ADAM12, ADAM metallopeptidase domain 12 in Canis lupus

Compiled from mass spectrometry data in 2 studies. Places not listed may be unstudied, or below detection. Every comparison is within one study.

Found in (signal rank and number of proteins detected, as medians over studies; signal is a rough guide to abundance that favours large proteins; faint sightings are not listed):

* endothelial colony-forming cells [no. 4800 of 7200 (1 study)]

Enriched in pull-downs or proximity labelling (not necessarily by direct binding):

* claudin 1 pull-down vs GFP alone [anti-GFP pull-downs from MDCK-C7 cells expressing tagged human claudins or GFP]: quantified only in Claudin 1 (n=4)
* claudin 2 pull-down vs GFP alone [anti-GFP pull-downs from MDCK-C7 cells expressing tagged human claudins or GFP]: quantified only in Claudin 2 (n=4)